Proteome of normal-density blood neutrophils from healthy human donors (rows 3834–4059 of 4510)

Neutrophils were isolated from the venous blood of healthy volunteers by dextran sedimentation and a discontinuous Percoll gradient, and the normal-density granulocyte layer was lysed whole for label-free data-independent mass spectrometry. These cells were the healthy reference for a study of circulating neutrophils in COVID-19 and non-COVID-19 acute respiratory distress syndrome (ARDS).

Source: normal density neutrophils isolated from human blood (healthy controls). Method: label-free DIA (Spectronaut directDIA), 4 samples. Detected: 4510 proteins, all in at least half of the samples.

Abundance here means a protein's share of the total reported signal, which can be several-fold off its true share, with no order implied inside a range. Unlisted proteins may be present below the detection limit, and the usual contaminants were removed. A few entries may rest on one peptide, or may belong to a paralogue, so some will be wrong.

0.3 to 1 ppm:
AACS, Acetoacetyl-CoA synthetase [Q86V21]
AAGAB, Alpha- and gamma-adaptin-binding protein p34 [Q6PD74]
ABCC1, Multidrug resistance-associated protein 1 [P33527]
ABCF3, ATP-binding cassette sub-family F member 3 [Q9NUQ8]
ACOT7, Cytosolic acyl coenzyme A thioester hydrolase [O00154]
ACSF2, Medium-chain acyl-CoA ligase ACSF2, mitochondrial [Q96CM8]
ACSF3, Malonate--CoA ligase ACSF3, mitochondrial [Q4G176]
ACTR3B, Actin-related protein 3B [Q9P1U1]
ADCY7, Adenylate cyclase type 7 [P51828]
AFTPH, Aftiphilin [Q6ULP2]
AKAP8L, A-kinase anchor protein 8-like [Q9ULX6]
ALPP/ALPG, Alkaline phosphatase, placental type [P05187]
AMACR, Alpha-methylacyl-CoA racemase [Q9UHK6]
AP5B1, AP-5 complex subunit beta-1 [Q2VPB7]
APH1A, Gamma-secretase subunit APH-1A [Q96BI3]
ARB2A, Cotranscriptional regulator ARB2A [Q8WUF8]
ARK2N, Protein ARK2N [Q96B23]
ATG9A, Autophagy-related protein 9A [Q7Z3C6]
ATP5PF, ATP synthase peripheral stalk subunit F6, mitochondrial [P18859]
C1GALT1, Glycoprotein-N-acetylgalactosamine 3-beta-galactosyltransferase 1 [Q9NS00]
C2CD2L, Phospholipid transfer protein C2CD2L [O14523]
CCDC43, Coiled-coil domain-containing protein 43 [Q96MW1]
CCDC71L, Coiled-coil domain-containing protein 71L [Q8N9Z2]
CD68, Macrosialin [P34810]
CDK2, Cyclin-dependent kinase 2 [P24941]
CETN2, Centrin-2 [P41208]
CFDP1, Craniofacial development protein 1 [Q9UEE9]
CGAS, Cyclic GMP-AMP synthase [Q8N884]
CHPT1, Cholinephosphotransferase 1 [Q8WUD6]
CLEC16A, Protein CLEC16A [Q2KHT3]
CLP1, Polyribonucleotide 5'-hydroxyl-kinase Clp1 [Q92989]
CMTM2, CKLF-like MARVEL transmembrane domain-containing protein 2 [Q8TAZ6]
CRADD, Death domain-containing protein CRADD [P78560]
CRAT, Carnitine O-acetyltransferase [P43155]
CST3, Cystatin-C [P01034]
CUL4A, Cullin-4A [Q13619]
CWC22, Pre-mRNA-splicing factor CWC22 homolog [Q9HCG8]
CYTIP, Cytohesin-interacting protein [O60759]
DNAJC17, DnaJ homolog subfamily C member 17 [Q9NVM6]
E2F3, Transcription factor E2F3 [O00716]
EIF4E3, Eukaryotic translation initiation factor 4E type 3 [Q8N5X7]
EMC8, ER membrane protein complex subunit 8 [O43402]
F8A1, 40-kDa huntingtin-associated protein [P23610]
FAM120B, Constitutive coactivator of peroxisome proliferator-activated receptor gamma [Q96EK7]
FAM136A, Protein FAM136A [Q96C01]
FAM50A, Protein FAM50A [Q14320]
FAM76B, Protein FAM76B [Q5HYJ3]
FBXO22, F-box only protein 22 [Q8NEZ5]
FBXO38, F-box only protein 38 [Q6PIJ6]
FBXO45, F-box/SPRY domain-containing protein 1 [P0C2W1]
FCHSD1, F-BAR and double SH3 domains protein 1 [Q86WN1]
FHIP1B, FHF complex subunit HOOK-interacting protein 1B [Q8N612]
FMR1, Fragile X messenger ribonucleoprotein 1 [Q06787]
G6PC3, Glucose-6-phosphatase 3 [Q9BUM1]
GSDMA, Gasdermin-A [Q96QA5]
GSTM3, Glutathione S-transferase Mu 3 [P21266]
H1-1, Histone H1.1 [Q02539]
HCAR3, Hydroxycarboxylic acid receptor 3 [P49019]
HDAC3, Histone deacetylase 3 [O15379]
HDDC3, Guanosine-3',5'-bis(diphosphate) 3'-pyrophosphohydrolase MESH1 [Q8N4P3]
HDHD3, Haloacid dehalogenase-like hydrolase domain-containing protein 3 [Q9BSH5]
HERC5, E3 ISG15--protein ligase HERC5 [Q9UII4]
HSPA14, Heat shock 70 kDa protein 14 [Q0VDF9]
HYAL3, Hyaluronidase-3 [O43820]
IDNK, Probable gluconokinase [Q5T6J7]
IGLL1, Immunoglobulin lambda-like polypeptide 1 [P15814]
INPP5K, Inositol polyphosphate 5-phosphatase K [Q9BT40]
INTS13, Integrator complex subunit 13 [Q9NVM9]
IRGQ, Immunity-related GTPase family Q protein [Q8WZA9]
ITGB3, Integrin beta-3 [P05106]
ITPR1, Inositol 1,4,5-trisphosphate-gated calcium channel ITPR1 [Q14643]
KDSR, 3-ketodihydrosphingosine reductase [Q06136]
LDAH, Lipid droplet-associated hydrolase [Q9H6V9]
LIPA, Lysosomal acid lipase/cholesteryl ester hydrolase [P38571]
LPIN2, Phosphatidate phosphatase LPIN2 [Q92539]
LRWD1, Leucine-rich repeat and WD repeat-containing protein 1 [Q9UFC0]
MED1, Mediator of RNA polymerase II transcription subunit 1 [Q15648]
METTL14, N(6)-adenosine-methyltransferase non-catalytic subunit METTL14 [Q9HCE5]
MPP7, MAGUK p55 subfamily member 7 [Q5T2T1]
MRPL33, Large ribosomal subunit protein bL33m [O75394]
MSH3, DNA mismatch repair protein Msh3 [P20585]
MT-CO3, Cytochrome c oxidase subunit 3 [P00414]
MT-ND4, NADH-ubiquinone oxidoreductase chain 4 [P03905]
MTM1, Myotubularin [Q13496]
MTX2, Metaxin-2 [O75431]
MYL12B, Myosin regulatory light chain 12B [O14950]
NACC1, Nucleus accumbens-associated protein 1 [Q96RE7]
NCOA7, Nuclear receptor coactivator 7 [Q8NI08]
NDUFA7, NADH dehydrogenase [ubiquinone] 1 alpha subcomplex subunit 7 [O95182]
NEDD1, Protein NEDD1 [Q8NHV4]
NELFE, Negative elongation factor E [P18615]
NFKBIB, NF-kappa-B inhibitor beta [Q15653]
NPC1, NPC intracellular cholesterol transporter 1 [O15118]
ODF2, Outer dense fiber protein 2 [Q5BJF6]
PARVB, Beta-parvin [Q9HBI1]
PCID2, PCI domain-containing protein 2 [Q5JVF3]
PCMTD1, Protein-L-isoaspartate O-methyltransferase domain-containing protein 1 [Q96MG8]
PDXP, Chronophin [Q96GD0]
PEA15, Astrocytic phosphoprotein PEA-15 [Q15121]
PLCB3, 1-phosphatidylinositol 4,5-bisphosphate phosphodiesterase beta-3 [Q01970]
PPP1R12B, Protein phosphatase 1 regulatory subunit 12B [O60237]
PRMT2, Protein arginine N-methyltransferase 2 [P55345]
RAB34, Ras-related protein Rab-34 [Q9BZG1]
RAB41, Ras-related protein Rab-41 [Q5JT25]
RABGEF1, Rab5 GDP/GTP exchange factor [Q9UJ41]
RABGGTB, Geranylgeranyl transferase type-2 subunit beta [P53611]
RBM27, RNA-binding protein 27 [Q9P2N5]
RBM5, RNA-binding protein 5 [P52756]
RELCH, RAB11-binding protein RELCH [Q9P260]
RFFL, E3 ubiquitin-protein ligase rififylin [Q8WZ73]
RGL2, Ral guanine nucleotide dissociation stimulator-like 2 [O15211]
RNF146, E3 ubiquitin-protein ligase RNF146 [Q9NTX7]
RNF170, E3 ubiquitin-protein ligase RNF170 [Q96K19]
RRAGD, Ras-related GTP-binding protein D [Q9NQL2]
RWDD1, RWD domain-containing protein 1 [Q9H446]
RYBP, RING1 and YY1-binding protein [Q8N488]
SAP130, Histone deacetylase complex subunit SAP130 [Q9H0E3]
SCN7A, Sodium channel protein type 7 subunit alpha [Q01118]
SERPING1, Plasma protease C1 inhibitor [P05155]
SFXN2, Sideroflexin-2 [Q96NB2]
SHKBP1, SH3KBP1-binding protein 1 [Q8TBC3]
SIPA1L1, Signal-induced proliferation-associated 1-like protein 1 [O43166]
SLA, Src-like-adapter [Q13239]
SLC15A3, Solute carrier family 15 member 3 [Q8IY34]
SLC25A35, Solute carrier family 25 member 35 [Q3KQZ1]
SLC39A7, Zinc transporter SLC39A7 [Q92504]
SLC3A2, Amino acid transporter heavy chain SLC3A2 [P08195]
SNTB2, Beta-2-syntrophin [Q13425]
SPC25, Kinetochore protein Spc25 [Q9HBM1]
STK3, Serine/threonine-protein kinase 3 [Q13188]
SYF2, Pre-mRNA-splicing factor SYF2 [O95926]
SZRD1, SUZ RNA-binding domain-containing [Q7Z422]
TAB1, TGF-beta-activated kinase 1 and MAP3K7-binding protein 1 [Q15750]
TAF9/TAF9B, Transcription initiation factor TFIID subunit 9 [Q16594]
TECPR1, Tectonin beta-propeller repeat-containing protein 1 [Q7Z6L1]
THBS1, Thrombospondin-1 [P07996]
THOC1, THO complex subunit 1 [Q96FV9]
THOC3, THO complex subunit 3 [Q96J01]
TMEM160, Transmembrane protein 160 [Q9NX00]
TMEM254, Transmembrane protein 254 [Q8TBM7]
TMEM68, DGAT1/2-independent enzyme synthesizing storage lipids [Q96MH6]
TMLHE, Trimethyllysine dioxygenase, mitochondrial [Q9NVH6]
TMUB2, Transmembrane and ubiquitin-like domain-containing protein 2 [Q71RG4]
TNFSF10, Tumor necrosis factor ligand superfamily member 10 [P50591]
TOM1L2, TOM1-like protein 2 [Q6ZVM7]
TXNL4A, Thioredoxin-like protein 4A [P83876]
UBE2G1, Ubiquitin-conjugating enzyme E2 G1 [P62253]
UPF3B, Regulator of nonsense transcripts 3B [Q9BZI7]
VEZF1, Vascular endothelial zinc finger 1 [Q14119]
VPS54, Vacuolar protein sorting-associated protein 54 [Q9P1Q0]
WDR47, WD repeat-containing protein 47 [O94967]
YTHDC1, YTH domain-containing protein 1 [Q96MU7]
ZFYVE1, Zinc finger FYVE domain-containing protein 1 [Q9HBF4]
ZMAT2, Zinc finger matrin-type protein 2 [Q96NC0]
ZMYND8, MYND-type zinc finger-containing chromatin reader ZMYND8 [Q9ULU4]

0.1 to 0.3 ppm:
AATK, Serine/threonine-protein kinase LMTK1 [Q6ZMQ8]
ACOT11, Acyl-coenzyme A thioesterase 11 [Q8WXI4]
ALG6, Dolichyl pyrophosphate Man9GlcNAc2 alpha-1,3-glucosyltransferase [Q9Y672]
APOBEC3C, DNA dC->dU-editing enzyme APOBEC-3C [Q9NRW3]
APOBEC3G, DNA dC->dU-editing enzyme APOBEC-3G [Q9HC16]
ARL15, ADP-ribosylation factor-like protein 15 [Q9NXU5]
ATP2B1, Plasma membrane calcium-transporting ATPase 1 [P20020]
ATP4A, Potassium-transporting ATPase alpha chain 1 [P20648]
BECN1, Beclin-1 [Q14457]
C1orf174, UPF0688 protein C1orf174 [Q8IYL3]
CASP6, Caspase-6 [P55212]
CFLAR, CASP8 and FADD-like apoptosis regulator [O15519]
COG3, Conserved oligomeric Golgi complex subunit 3 [Q96JB2]
COQ9, Ubiquinone biosynthesis protein COQ9, mitochondrial [O75208]
CPSF4, Cleavage and polyadenylation specificity factor subunit 4 [O95639]
CXCR4, C-X-C chemokine receptor type 4 [P61073]
DGLUCY, D-glutamate cyclase, mitochondrial [Q7Z3D6]
DNAJC19, Mitochondrial import inner membrane translocase subunit TIM14 [Q96DA6]
EIF2AK4, eIF-2-alpha kinase GCN2 [Q9P2K8]
EIF2B5, Translation initiation factor eIF2B subunit epsilon [Q13144]
ERGIC3, Endoplasmic reticulum-Golgi intermediate compartment protein 3 [Q9Y282]
EXOSC1, Exosome complex component CSL4 [Q9Y3B2]
FUNDC2, FUN14 domain-containing protein 2 [Q9BWH2]
GGACT, Gamma-glutamylaminecyclotransferase [Q9BVM4]
GPR141, Probable G-protein coupled receptor 141 [Q7Z602]
IGHG4, Immunoglobulin heavy constant gamma 4 [P01861]
IL2RG, Cytokine receptor common subunit gamma [P31785]
KAT8, Histone acetyltransferase KAT8 [Q9H7Z6]
KXD1, KxDL motif-containing protein 1 [Q9BQD3]
LAS1L, Ribosomal biogenesis protein LAS1L [Q9Y4W2]
LYSMD2, LysM and putative peptidoglycan-binding domain-containing protein 2 [Q8IV50]
MAD2L1, Mitotic spindle assembly checkpoint protein MAD2A [Q13257]
MAIP1, m-AAA protease-interacting protein 1, mitochondrial [Q8WWC4]
MAP3K7, Mitogen-activated protein kinase kinase kinase 7 [O43318]
MBD4, Methyl-CpG-binding domain protein 4 [O95243]
METTL21A, Protein N-lysine methyltransferase METTL21A [Q8WXB1]
MSRB2, Methionine-R-sulfoxide reductase B2, mitochondrial [Q9Y3D2]
MT-CO1, Cytochrome c oxidase subunit 1 [P00395]
NABP1, SOSS complex subunit B2 [Q96AH0]
NCEH1, Neutral cholesterol ester hydrolase 1 [Q6PIU2]
NSUN5, 28S rRNA (cytosine-C(5))-methyltransferase [Q96P11]
OCIAD1, OCIA domain-containing protein 1 [Q9NX40]
PARP1, Poly [ADP-ribose] polymerase 1 [P09874]
PDE4D, 3',5'-cyclic-AMP phosphodiesterase 4D [Q08499]
PHIP, PH-interacting protein [Q8WWQ0]
PNPLA2, Patatin-like phospholipase domain-containing protein 2 [Q96AD5]
PRNP, Major prion protein [P04156]
PROK2, Prokineticin-2 [Q9HC23]
PRRC2A, Protein PRRC2A [P48634]
RAB3IP, Rab-3A-interacting protein [Q96QF0]
RING1/RNF2, E3 ubiquitin-protein ligase RING1 [Q06587]
RNGTT, mRNA-capping enzyme [O60942]
RPTOR, Regulatory-associated protein of mTOR [Q8N122]
SERHL2, Serine hydrolase-like protein 2 [Q9H4I8]
SETD3, Actin-histidine N-methyltransferase [Q86TU7]
SIGLEC10, Sialic acid-binding Ig-like lectin 10 [Q96LC7]
SOAT1, Sterol O-acyltransferase 1 [P35610]
SPAG1, Sperm-associated antigen 1 [Q07617]
SRP19, Signal recognition particle 19 kDa protein [P09132]
SUMO3, Small ubiquitin-related modifier 3 [P55854]
TATDN1, Deoxyribonuclease TATDN1 [Q6P1N9]
TEX10, Testis-expressed protein 10 [Q9NXF1]
TLR1, Toll-like receptor 1 [Q15399]
TMED3, Transmembrane emp24 domain-containing protein 3 [Q9Y3Q3]
TMEM209, Transmembrane protein 209 [Q96SK2]
TMEM38A, Trimeric intracellular cation channel type A [Q9H6F2]
TTC7B, Tetratricopeptide repeat protein 7B [Q86TV6]
TYK2, Non-receptor tyrosine-protein kinase TYK2 [P29597]
UBFD1, Ubiquitin domain-containing protein UBFD1 [O14562]
USP25, Ubiquitin carboxyl-terminal hydrolase 25 [Q9UHP3]
VIRMA, Protein virilizer homolog [Q69YN4]